TXNL1, Thioredoxin like 1 in Sus scrofa [A0A287BP50]

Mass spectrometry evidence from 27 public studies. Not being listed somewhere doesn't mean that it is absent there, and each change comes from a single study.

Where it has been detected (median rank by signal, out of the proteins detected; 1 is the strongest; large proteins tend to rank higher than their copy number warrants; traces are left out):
• endometrium [no. 380 of 5100 (1 study)]
• lung [no. 500 of 4600 (1 study)]
• liver [no. 640 of 5600 (1 study)]
• IPEC-J2 cells [no. 410 of 2000 (1 study)]
• pancreatic ductal organoids [no. 940 of 8300 (1 study)]
• lung [no. 690 of 4200 (2 studies, 580 to 810)]
• peripheral blood mononuclear cells [no. 600 of 2800 (1 study)]
• cerebral cortex [no. 760 of 4600 (1 study)]
• fermented sausage (Sus scrofa with Lactococcus lactis) [no. 500 of 1900 (1 study)]
• lung lower lobe [no. 690 of 3200 (1 study)]
• caudate nucleus [no. 880 of 5100 (1 study)]
• airway leukocytes [no. 620 of 2400 (1 study)]
• IPEC-J2 cells (Sus scrofa with Salmonella enterica) [no. 580 of 2100 (1 study)]
• pancreas [no. 1000 of 6500 (2 studies, 840 to 1200)]
• granulosa cells [no. 820 of 3700 (2 studies, 420 to 1200)]
• left atrium [no. 1000 of 5200 (1 study)]
• lung upper lobe [no. 780 of 2900 (1 study)]
• right atrium [no. 1000 of 5200 (1 study)]
• longissimus dorsi muscle [no. 1000 of 5100 (1 study)]
• pituitary gland [no. 1200 of 6400 (1 study)]
• duodenum [no. 910 of 3500 (1 study)]
• anterior pituitary cells [no. 1300 of 6400 (1 study)]
• left ventricle [no. 1100 of 5000 (1 study)]
• stomach pylorus [no. 880 of 3000 (1 study)]
• right ventricle [no. 1200 of 5000 (1 study)]
• jejunum [no. 600 of 1300 (1 study)]
• jejunum (Sus scrofa domesticus with Porcine epidemic diarrhea virus) [no. 590 of 1300 (1 study)]
• stomach fundus [no. 830 of 2400 (1 study)]
• distal colon [no. 1000 of 3200 (1 study)]
• skeletal muscle [no. 1000 of 3000 (1 study)]
• kidney [no. 1200 of 3300 (1 study)]
• cecum [no. 1200 of 3500 (1 study)]
• jejunum [no. 1300 of 3500 (1 study)]
• heart [no. 1100 of 2400 (1 study)]
• breast [no. 1100 of 2200 (1 study)]
• artery [no. 1200 of 2100 (1 study)]
• heart [no. 940 of 1400 (1 study)]
• ileum [no. 1500 of 3300 (1 study)]
• proximal colon [no. 1700 of 3500 (1 study)]
• heart left ventricle [no. 1700 of 3500 (1 study)]

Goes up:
• 6 months vs 0 months old, large-body Lijiang pigs [longissimus dorsi muscle of large-body Lijiang pigs]: 2× (n=3)
• 6 months vs 0 months old, small-body Lijiang pigs [longissimus dorsi muscle of small-body Lijiang pigs]: 2.9× (n=3)